Akkermansia muciniphila 2-oxoisovalerate dehydrogenase subunit alpha (Amuc_0887)

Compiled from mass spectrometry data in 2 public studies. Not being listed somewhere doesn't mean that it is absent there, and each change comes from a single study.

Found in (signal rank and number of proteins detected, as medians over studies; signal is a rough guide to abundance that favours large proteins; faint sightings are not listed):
  feces (Mus musculus with Bacteroides caecimuris with Akkermansia muciniphila)  no. 2500 of 3900 (1 study)

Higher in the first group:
  feces of gnotobiotic mice colonized with Bacteroides caecimuris | added Akkermansia muciniphila vs Bacteroides caecimuris alone, in control mice | quantified only in wild type, +Akkermansia (n=6)
  feces of gnotobiotic mice colonized with Bacteroides caecimuris | added Akkermansia muciniphila vs Bacteroides caecimuris alone, in Hsp60-deleted mice | quantified only in Hsp60 deletion, +Akkermansia (n=6)

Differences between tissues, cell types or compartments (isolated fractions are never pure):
  secreted fractions of Akkermansia muciniphila culture medium | extracellular vesicles vs EV-free supernatant | 12× lower (n=3)